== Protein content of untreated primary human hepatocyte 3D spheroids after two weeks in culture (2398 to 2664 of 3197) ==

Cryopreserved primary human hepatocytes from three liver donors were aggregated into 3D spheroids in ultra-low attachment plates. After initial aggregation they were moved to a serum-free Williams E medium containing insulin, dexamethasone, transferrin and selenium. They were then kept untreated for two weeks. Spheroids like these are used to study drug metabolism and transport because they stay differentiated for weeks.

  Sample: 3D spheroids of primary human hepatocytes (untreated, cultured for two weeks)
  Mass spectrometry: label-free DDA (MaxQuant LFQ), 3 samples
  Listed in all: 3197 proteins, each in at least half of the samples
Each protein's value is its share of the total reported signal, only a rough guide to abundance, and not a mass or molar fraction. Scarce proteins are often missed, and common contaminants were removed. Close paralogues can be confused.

2398. COLGALT1 Procollagen galactosyltransferase 1: 25 ppm
2399. NAE1 NEDD8-activating enzyme E1 regulatory subunit: 25 ppm
2400. ODR4 Protein odr-4 homolog: 25 ppm
2401. TMEM245 Transmembrane protein 245: 25 ppm
2402. NMT2 Glycylpeptide N-tetradecanoyltransferase 2: 25 ppm
2403. PEX3 Peroxisomal biogenesis factor 3: 25 ppm
2404. BACC1 BPTF-associated chromatin complex component 1: 25 ppm
2405. HMBS Porphobilinogen deaminase: 25 ppm
2406. EIF2B3 Translation initiation factor eIF2B subunit gamma: 25 ppm
2407. STX17 Syntaxin-17: 25 ppm
2408. G3BP2 Ras GTPase-activating protein-binding protein 2: 25 ppm
2409. ITSN1 Intersectin-1: 25 ppm
2410. UBE2M NEDD8-conjugating enzyme Ubc12: 25 ppm
2411. ADAR Double-stranded RNA-specific adenosine deaminase: 25 ppm
2412. EXOSC8 Exosome complex component RRP43: 25 ppm
2413. PACSIN3 Protein kinase C and casein kinase substrate in neurons protein 3: 25 ppm
2414. MRPL45 Large ribosomal subunit protein mL45: 25 ppm
2415. MRPL22 Large ribosomal subunit protein uL22m: 25 ppm
2416. GOLGB1 Golgin subfamily B member 1: 25 ppm
2417. SLC46A3 Lysosomal proton-coupled steroid conjugate and bile acid symporter SLC46A3: 24 ppm
2418. TIPRL TIP41-like protein: 24 ppm
2419. RBM4/RBM4B RNA-binding protein 4: 24 ppm
2420. TRNT1 CCA tRNA nucleotidyltransferase 1, mitochondrial: 24 ppm
2421. LAD1 Ladinin-1: 24 ppm
2422. ELOVL1 Very long chain fatty acid elongase 1: 24 ppm
2423. UQCC2 Ubiquinol-cytochrome c reductase complex assembly factor 2: 24 ppm
2424. HDHD2 Haloacid dehalogenase-like hydrolase domain-containing protein 2: 24 ppm
2425. CARM1 Histone-arginine methyltransferase CARM1: 24 ppm
2426. SNF8 Vacuolar-sorting protein SNF8: 24 ppm
2427. LSM3 U6 snRNA-associated Sm-like protein LSm3: 24 ppm
2428. GNAO1 Guanine nucleotide-binding protein G(o) subunit alpha: 24 ppm
2429. ANXA9 Annexin A9: 24 ppm
2430. SPP1 Osteopontin: 24 ppm
2431. TAOK3 Serine/threonine-protein kinase TAO3: 24 ppm
2432. DMD Dystrophin: 24 ppm
2433. ABCB8 Mitochondrial potassium channel ATP-binding subunit: 24 ppm
2434. NFU1 NFU1 iron-sulfur cluster scaffold homolog, mitochondrial: 24 ppm
2435. ATPAF1 ATP synthase mitochondrial F1 complex assembly factor 1: 24 ppm
2436. SLK STE20-like serine/threonine-protein kinase: 24 ppm
2437. MAP2K3 Dual specificity mitogen-activated protein kinase kinase 3: 24 ppm
2438. ALG11 GDP-Man:Man(3)GlcNAc(2)-PP-Dol alpha-1,2-mannosyltransferase: 24 ppm
2439. IGSF8 Immunoglobulin superfamily member 8: 24 ppm
2440. ENAH Protein enabled homolog: 24 ppm
2441. DYNLT1 Dynein light chain Tctex-type 1: 24 ppm
2442. AP2S1 AP-2 complex subunit sigma: 24 ppm
2443. EHBP1 EH domain-binding protein 1: 24 ppm
2444. TM9SF4 Transmembrane 9 superfamily member 4: 24 ppm
2445. KRT19 Keratin, type I cytoskeletal 19: 24 ppm
2446. ENPP1 Ectonucleotide pyrophosphatase/phosphodiesterase family member 1: 24 ppm
2447. USP7 Ubiquitin carboxyl-terminal hydrolase 7: 24 ppm
2448. STX7 Syntaxin-7: 24 ppm
2449. TDO2 Tryptophan 2,3-dioxygenase: 24 ppm
2450. RPA3 Replication protein A 14 kDa subunit: 24 ppm
2451. EPB41L5 Band 4.1-like protein 5: 24 ppm
2452. PSME4 Proteasome activator complex subunit 4: 24 ppm
2453. NTPCR Cancer-related nucleoside-triphosphatase: 23 ppm
2454. HINT3 Adenosine 5'-monophosphoramidase HINT3: 23 ppm
2455. SLC38A10 Solute carrier family 38 member 10: 23 ppm
2456. ARFIP1 Arfaptin-1: 23 ppm
2457. COX6B1 Cytochrome c oxidase subunit 6B1: 23 ppm
2458. SLC3A2 Amino acid transporter heavy chain SLC3A2: 23 ppm
2459. GGACT Gamma-glutamylaminecyclotransferase: 23 ppm
2460. MYO1E Unconventional myosin-Ie: 23 ppm
2461. NHLRC3 NHL repeat-containing protein 3: 23 ppm
2462. MRPS34 Small ribosomal subunit protein mS34: 23 ppm
2463. ABHD11 sn-1-specific diacylglycerol lipase ABHD11: 23 ppm
2464. SEC16A Protein transport protein Sec16A: 23 ppm
2465. SERPINB9 Serpin B9: 23 ppm
2466. SUPT5H Transcription elongation factor SPT5: 23 ppm
2467. XPO7 Exportin-7: 23 ppm
2468. MARCKSL1 MARCKS-related protein: 23 ppm
2469. ACMSD 2-amino-3-carboxymuconate-6-semialdehyde decarboxylase: 23 ppm
2470. MRPL41 Large ribosomal subunit protein mL41: 23 ppm
2471. NFKB2 Nuclear factor NF-kappa-B p100 subunit: 23 ppm
2472. RAB3GAP2 Rab3 GTPase-activating protein non-catalytic subunit: 23 ppm
2473. CCAR1 Cell division cycle and apoptosis regulator protein 1: 23 ppm
2474. ACIN1 Apoptotic chromatin condensation inducer in the nucleus: 23 ppm
2475. DTYMK Thymidylate kinase: 23 ppm
2476. CREG1 Protein CREG1: 23 ppm
2477. MRPS18B Small ribosomal subunit protein mS40: 23 ppm
2478. MAP7 Ensconsin: 23 ppm
2479. ITM2B Integral membrane protein 2B: 23 ppm
2480. PYCARD Apoptosis-associated speck-like protein containing a CARD: 23 ppm
2481. ZC3HAV1 Zinc finger CCCH-type antiviral protein 1: 23 ppm
2482. EIF2AK2 Interferon-induced, double-stranded RNA-activated protein kinase: 23 ppm
2483. TIMMDC1 Complex I assembly factor TIMMDC1, mitochondrial: 23 ppm
2484. RELA Transcription factor p65: 23 ppm
2485. MOV10 Helicase MOV-10: 23 ppm
2486. TMX2 Thioredoxin-related transmembrane protein 2: 23 ppm
2487. DNAJC8 DnaJ homolog subfamily C member 8: 23 ppm
2488. PARS2 Probable proline--tRNA ligase, mitochondrial: 23 ppm
2489. PPP5C Serine/threonine-protein phosphatase 5: 23 ppm
2490. CHMP4A Charged multivesicular body protein 4a: 23 ppm
2491. HMOX1 Heme oxygenase 1: 22 ppm
2492. CPSF7 Cleavage and polyadenylation specificity factor subunit 7: 22 ppm
2493. DCTN4 Dynactin subunit 4: 22 ppm
2494. QNG1 Queuosine 5'-phosphate N-glycosylase/hydrolase: 22 ppm
2495. ENOPH1 Enolase-phosphatase E1: 22 ppm
2496. PTPN1 Tyrosine-protein phosphatase non-receptor type 1: 22 ppm
2497. VPS35L VPS35 endosomal protein-sorting factor-like: 22 ppm
2498. ANGPTL8 Angiopoietin-like protein 8: 22 ppm
2499. WASF2 Actin-binding protein WASF2: 22 ppm
2500. GNAI1 Guanine nucleotide-binding protein G(i) subunit alpha-1: 22 ppm
2501. PRPF31 U4/U6 small nuclear ribonucleoprotein Prp31: 22 ppm
2502. TSG101 Tumor susceptibility gene 101 protein: 22 ppm
2503. MTM1 Myotubularin: 22 ppm
2504. TUBB1 Tubulin beta-1 chain: 22 ppm
2505. LMNB2 Lamin-B2: 22 ppm
2506. DDX21 Nucleolar RNA helicase 2: 22 ppm
2507. COQ7 NADPH-dependent 3-demethoxyubiquinone 3-hydroxylase, mitochondrial: 22 ppm
2508. ACOT4 Peroxisomal succinyl-coenzyme A thioesterase: 22 ppm
2509. FHIP2A FHF complex subunit HOOK interacting protein 2A: 22 ppm
2510. PVR Poliovirus receptor: 22 ppm
2511. ENDOG Endonuclease G, mitochondrial: 22 ppm
2512. PPP1CC Serine/threonine-protein phosphatase PP1-gamma catalytic subunit: 22 ppm
2513. RAP1GDS1 Rap1 GTPase-GDP dissociation stimulator 1: 22 ppm
2514. CYFIP2 Cytoplasmic FMR1-interacting protein 2: 22 ppm
2515. CUL2 Cullin-2: 22 ppm
2516. TBCB Tubulin-folding cofactor B: 22 ppm
2517. F11R Junctional adhesion molecule A: 22 ppm
2518. PRRC2C Protein PRRC2C: 22 ppm
2519. GOSR1 Golgi SNAP receptor complex member 1: 22 ppm
2520. NDUFB7 NADH dehydrogenase [ubiquinone] 1 beta subcomplex subunit 7: 22 ppm
2521. OXNAD1 Oxidoreductase NAD-binding domain-containing protein 1: 22 ppm
2522. FOXRED1 FAD-dependent oxidoreductase domain-containing protein 1: 22 ppm
2523. ROCK2 Rho-associated protein kinase 2: 22 ppm
2524. PPP2R5D Serine/threonine-protein phosphatase 2A 56 kDa regulatory subunit delta isoform: 22 ppm
2525. ELMO1 Engulfment and cell motility protein 1: 22 ppm
2526. MRPS10 Small ribosomal subunit protein uS10m: 22 ppm
2527. SYAP1 Synapse-associated protein 1: 22 ppm
2528. CUL4A Cullin-4A: 22 ppm
2529. PPP2R5A Serine/threonine-protein phosphatase 2A 56 kDa regulatory subunit alpha isoform: 22 ppm
2530. ZW10 Centromere/kinetochore protein zw10 homolog: 22 ppm
2531. NAA50 N-alpha-acetyltransferase 50: 22 ppm
2532. ACP5 Tartrate-resistant acid phosphatase type 5: 22 ppm
2533. TTC36 Tetratricopeptide repeat protein 36: 22 ppm
2534. ARHGEF10L Rho guanine nucleotide exchange factor 10-like protein: 22 ppm
2535. LRRFIP2 Leucine-rich repeat flightless-interacting protein 2: 22 ppm
2536. PSME3 Proteasome activator complex subunit 3: 22 ppm
2537. HGS Hepatocyte growth factor-regulated tyrosine kinase substrate: 22 ppm
2538. DMTN Dematin: 22 ppm
2539. GYG1 Glycogenin-1: 22 ppm
2540. NUMA1 Nuclear mitotic apparatus protein 1: 22 ppm
2541. NFKB1 Nuclear factor NF-kappa-B p105 subunit: 22 ppm
2542. GIPC2 PDZ domain-containing protein GIPC2: 22 ppm
2543. GNA11 Guanine nucleotide-binding protein subunit alpha-11: 22 ppm
2544. ATP6V1H V-type proton ATPase subunit H: 22 ppm
2545. ABCA8 ABC-type organic anion transporter ABCA8: 22 ppm
2546. PLEKHA6 Pleckstrin homology domain-containing family A member 6: 21 ppm
2547. GCKR Glucokinase regulatory protein: 21 ppm
2548. EPB41L2 Band 4.1-like protein 2: 21 ppm
2549. ARFGEF2 Brefeldin A-inhibited guanine nucleotide-exchange protein 2: 21 ppm
2550. TOMM6 Mitochondrial import receptor subunit TOM6 homolog: 21 ppm
2551. PALS2 Protein PALS2: 21 ppm
2552. EEFSEC Selenocysteine-specific elongation factor: 21 ppm
2553. CHMP6 Charged multivesicular body protein 6: 21 ppm
2554. RHOG Rho-related GTP-binding protein RhoG: 21 ppm
2555. NMES1 Normal mucosa of esophagus-specific gene 1 protein: 21 ppm
2556. ABLIM3 Actin-binding LIM protein 3: 21 ppm
2557. RTCA RNA 3'-terminal phosphate cyclase: 21 ppm
2558. EIF2B1 Translation initiation factor eIF2B subunit alpha: 21 ppm
2559. BAIAP2L1 BAR/IMD domain-containing adapter protein 2-like 1: 21 ppm
2560. SHFL Shiftless antiviral inhibitor of ribosomal frameshifting protein: 21 ppm
2561. MRPS35 Small ribosomal subunit protein mS35: 21 ppm
2562. DDX46 Probable ATP-dependent RNA helicase DDX46: 21 ppm
2563. NUP107 Nuclear pore complex protein Nup107: 21 ppm
2564. DIS3 Exosome complex exonuclease RRP44: 21 ppm
2565. FTSJ3 pre-rRNA 2'-O-ribose RNA methyltransferase FTSJ3: 21 ppm
2566. ATXN2L Ataxin-2-like protein: 21 ppm
2567. SLC27A4 Long-chain fatty acid transport protein 4: 21 ppm
2568. ABCF3 ATP-binding cassette sub-family F member 3: 21 ppm
2569. PFDN5 Prefoldin subunit 5: 21 ppm
2570. NUP93 Nuclear pore complex protein Nup93: 21 ppm
2571. HMGB2 High mobility group protein B2: 21 ppm
2572. GLG1 Golgi apparatus protein 1: 21 ppm
2573. UFD1 Ubiquitin recognition factor in ER-associated degradation protein 1: 21 ppm
2574. CHP1 Calcineurin B homologous protein 1: 21 ppm
2575. SLC6A1 Sodium- and chloride-dependent GABA transporter 1: 21 ppm
2576. PPIC Peptidyl-prolyl cis-trans isomerase C: 21 ppm
2577. PTP4A1/PTP4A2 Protein tyrosine phosphatase type IVA 1: 21 ppm
2578. C6 Complement component C6: 21 ppm
2579. NT5C 5'(3')-deoxyribonucleotidase, cytosolic type: 21 ppm
2580. GALK2 N-acetylgalactosamine kinase: 21 ppm
2581. SUPT16H FACT complex subunit SPT16: 21 ppm
2582. MRPS21 Small ribosomal subunit protein bS21m: 21 ppm
2583. MRPS30 Large ribosomal subunit protein mL65: 21 ppm
2584. SRSF9 Serine/arginine-rich splicing factor 9: 21 ppm
2585. MRE11 Double-strand break repair protein MRE11: 20 ppm
2586. GBF1 Golgi-specific brefeldin A-resistance guanine nucleotide exchange factor 1: 20 ppm
2587. REPS2 RalBP1-associated Eps domain-containing protein 2: 20 ppm
2588. MRPL50 Large ribosomal subunit protein mL50: 20 ppm
2589. HCFC1 Host cell factor 1: 20 ppm
2590. ZNF326 DBIRD complex subunit ZNF326: 20 ppm
2591. RSL1D1 Ribosomal L1 domain-containing protein 1: 20 ppm
2592. SNRNP40 U5 small nuclear ribonucleoprotein 40 kDa protein: 20 ppm
2593. ABHD6 Monoacylglycerol lipase ABHD6: 20 ppm
2594. ATP6V1D V-type proton ATPase subunit D: 20 ppm
2595. GPAM Glycerol-3-phosphate acyltransferase 1, mitochondrial: 20 ppm
2596. NLRX1 NLR family member X1: 20 ppm
2597. YES1/FYN/SRC Tyrosine-protein kinase Yes: 20 ppm
2598. SLTM SAFB-like transcription modulator: 20 ppm
2599. TMEM30A Cell cycle control protein 50A: 20 ppm
2600. LONP2 Lon protease homolog 2, peroxisomal: 20 ppm
2601. CCDC25 Coiled-coil domain-containing protein 25: 20 ppm
2602. SMAP2 Stromal membrane-associated protein 2: 20 ppm
2603. CHD4 Chromodomain-helicase-DNA-binding protein 4: 20 ppm
2604. SNX6 Sorting nexin-6: 20 ppm
2605. MRPS7 Small ribosomal subunit protein uS7m: 20 ppm
2606. LDAH Lipid droplet-associated hydrolase: 20 ppm
2607. MRPS15 Small ribosomal subunit protein uS15m: 20 ppm
2608. RRS1 Ribosome biogenesis regulatory protein homolog: 20 ppm
2609. MTPAP Poly(A) RNA polymerase, mitochondrial: 20 ppm
2610. FBXO6 F-box only protein 6: 20 ppm
2611. CPM Carboxypeptidase M: 20 ppm
2612. SNW1 SNW domain-containing protein 1: 20 ppm
2613. TMEM222 Transmembrane protein 222: 20 ppm
2614. RBM47 RNA-binding protein 47: 20 ppm
2615. COPS8 COP9 signalosome complex subunit 8: 20 ppm
2616. C8A Complement component C8 alpha chain: 20 ppm
2617. MTREX Exosome RNA helicase MTR4: 20 ppm
2618. GOLGA2 Golgin subfamily A member 2: 20 ppm
2619. CAMK2G Calcium/calmodulin-dependent protein kinase type II subunit gamma: 20 ppm
2620. OXA1L Mitochondrial inner membrane protein OXA1L: 20 ppm
2621. NUP155 Nuclear pore complex protein Nup155: 20 ppm
2622. MRPS27 Small ribosomal subunit protein mS27: 20 ppm
2623. TES Testin: 20 ppm
2624. LMF2 Lipase maturation factor 2: 20 ppm
2625. PALLD Palladin: 19 ppm
2626. DGLUCY D-glutamate cyclase, mitochondrial: 19 ppm
2627. HSCB Iron-sulfur cluster co-chaperone protein HscB: 19 ppm
2628. USP15 Ubiquitin carboxyl-terminal hydrolase 15: 19 ppm
2629. NUDT16 U8 snoRNA-decapping enzyme: 19 ppm
2630. SGTA Small glutamine-rich tetratricopeptide repeat-containing protein alpha: 19 ppm
2631. RAB8A Ras-related protein Rab-8A: 19 ppm
2632. AAMDC Mth938 domain-containing protein: 19 ppm
2633. RRP12 RRP12-like protein: 19 ppm
2634. ZC3H15 Zinc finger CCCH domain-containing protein 15: 19 ppm
2635. ABCD1 ATP-binding cassette sub-family D member 1: 19 ppm
2636. DNAJC19 Mitochondrial import inner membrane translocase subunit TIM14: 19 ppm
2637. CTPS2 CTP synthase 2: 19 ppm
2638. RBBP9 Serine hydrolase RBBP9: 19 ppm
2639. GPS1 COP9 signalosome complex subunit 1: 19 ppm
2640. PDCD11 Protein RRP5 homolog: 19 ppm
2641. NOP2 28S rRNA (cytosine(4447)-C(5))-methyltransferase: 19 ppm
2642. RAB12 Ras-related protein Rab-12: 19 ppm
2643. PTBP3 Polypyrimidine tract-binding protein 3: 19 ppm
2644. CUTC Copper homeostasis protein cutC homolog: 19 ppm
2645. PXN Paxillin: 19 ppm
2646. SYNPO Synaptopodin: 19 ppm
2647. NUDT6 Nucleoside diphosphate-linked moiety X motif 6: 19 ppm
2648. ARL3 ADP-ribosylation factor-like protein 3: 19 ppm
2649. HCCS Holocytochrome c-type synthase: 19 ppm
2650. RABGGTB Geranylgeranyl transferase type-2 subunit beta: 19 ppm
2651. CD44 CD44 antigen: 19 ppm
2652. MTIF2 Translation initiation factor IF-2, mitochondrial: 19 ppm
2653. GTPBP4 GTP-binding protein 4: 19 ppm
2654. MRPS5 Small ribosomal subunit protein uS5m: 19 ppm
2655. EMC3 ER membrane protein complex subunit 3: 19 ppm
2656. RBM3 RNA-binding protein 3: 19 ppm
2657. SOWAHC Ankyrin repeat domain-containing protein SOWAHC: 19 ppm
2658. CLEC3B Tetranectin: 19 ppm
2659. YTHDF3 YTH domain-containing family protein 3: 19 ppm
2660. NAA10 N-alpha-acetyltransferase 10: 19 ppm
2661. RIGI Antiviral innate immune response receptor RIG-I: 19 ppm
2662. ALPL Alkaline phosphatase, tissue-nonspecific isozyme: 19 ppm
2663. SLC35A4 SLC35A4 upstream open reading frame protein: 19 ppm
2664. PRPF4 U4/U6 small nuclear ribonucleoprotein Prp4: 19 ppm